CL 84:13

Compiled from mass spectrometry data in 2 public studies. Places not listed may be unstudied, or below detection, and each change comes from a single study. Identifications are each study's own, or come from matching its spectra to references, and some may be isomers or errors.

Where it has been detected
kidney (Mus musculus)  1 study

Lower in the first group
left supraspinatus muscle of rats; 30 days after rotator cuff tear vs before tear: 3.6x (n=5)
left supraspinatus muscle of rats; 60 days after rotator cuff tear vs before tear: 3.2x (n=5)